# F1SSA6 Myosin motor domain-containing protein in Sus scrofa

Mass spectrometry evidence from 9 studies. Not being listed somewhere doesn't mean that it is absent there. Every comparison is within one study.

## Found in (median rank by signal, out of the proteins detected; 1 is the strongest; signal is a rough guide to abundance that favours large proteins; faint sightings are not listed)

* lung  rank 490 of 6100 (1 study)
* granulosa cells  rank 360 of 3100 (1 study)
* caudate nucleus  rank 470 of 5100 (1 study)
* anterior pituitary cells  rank 650 of 6400 (1 study)
* cerebral cortex  rank 590 of 4600 (1 study)
* heart left ventricle  rank 520 of 3500 (1 study)
* pancreas  rank 1300 of 6000 (1 study)
* heart  rank 1400 of 2400 (1 study)
* liver  rank 1300 of 1900 (1 study)

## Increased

* skeletal muscle (tibialis cranialis) of 3.5-month-old pigs; Duchenne muscular dystrophy model (DMD exon 52 deletion) vs wild type: 1.9x (n=3)